**astD N-succinylglutamate 5-semialdehyde dehydrogenase in Pseudomonas putida**

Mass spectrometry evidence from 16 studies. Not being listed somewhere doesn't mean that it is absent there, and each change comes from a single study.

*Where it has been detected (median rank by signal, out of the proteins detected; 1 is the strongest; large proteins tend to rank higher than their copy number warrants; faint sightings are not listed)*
  cultured cells  no. 900 of 2000 (16 studies, middle half 840 to 1000)

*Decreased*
  p-coumarate added to D-alanine and L-malate vs D-alanine and L-malate alone [engineered Pseudomonas putida KT2440 strain grown in M9 minimal medium]: 1.5× (n=3)
  isoprenol vs no isoprenol [Pseudomonas putida KT2440 strain HGL0500 cultured in M9 glucose medium]: 1.5× (n=3)
  isoprenol vs no isoprenol [Pseudomonas putida KT2440 strain HGL0638 cultured in M9 glucose medium]: 2.6× (n=3)
  isoprenol vs no isoprenol [Pseudomonas putida KT2440 strain HGL0640 cultured in M9 glucose medium]: 1.5× (n=3)